## At1g13160, Protein SDA1, Arabidopsis thaliana

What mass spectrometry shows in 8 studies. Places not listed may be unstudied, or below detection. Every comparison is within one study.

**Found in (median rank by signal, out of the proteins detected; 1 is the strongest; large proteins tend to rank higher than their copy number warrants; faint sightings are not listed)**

  embryo [#980 of 1900 (1 study)]
  root [#2900 of 7100 (2 studies, 2100 to 3700)]
  seedling [#3200 of 5800 (1 study)]
  whole plant [#5500 of 10000 (1 study)]

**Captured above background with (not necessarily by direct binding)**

  PNET1-TurboID pull-down vs wild type [streptavidin pull-downs of biotinylated proteins from 4-day-old Arabidopsis thaliana seedlings]: 4.1x (n=2)
  TurboID-ROP6 pull-down vs TurboID-YFP alone, both IAA-treated [streptavidin pull-downs from 7-day-old Arabidopsis thaliana seedlings expressing TurboID-Venus-ROP6 vs streptavidin pull-downs from 7-day-old Arabidopsis thaliana seedlings expressing TurboID-YFP]: quantified only in ROP6 IAA (n=3)

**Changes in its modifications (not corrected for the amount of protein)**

  Y248 and/or S261 phosphorylation (AT1G13160): phosphate vs phosphate-starved [Arabidopsis thaliana suspension cell cultures]: 6.5x higher (n=4)
  Y248 and/or S261 phosphorylation (AT1G13160): phosphite vs phosphate-starved [Arabidopsis thaliana suspension cell cultures]: 14x higher (n=3)